# TGGT1_311240 putative DnaJ family chaperone in Toxoplasma gondii

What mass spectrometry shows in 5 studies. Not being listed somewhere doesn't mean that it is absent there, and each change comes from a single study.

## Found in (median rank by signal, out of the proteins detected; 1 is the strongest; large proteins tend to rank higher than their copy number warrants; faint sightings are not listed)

* tachyzoites — #220 of 4400 (3 studies, 150 to 220)
* cultured cells — #180 of 2600 (1 study)

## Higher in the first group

* Toxoplasma gondii infection vs uninfected — cultured human cells — quantified only in infected (n=6)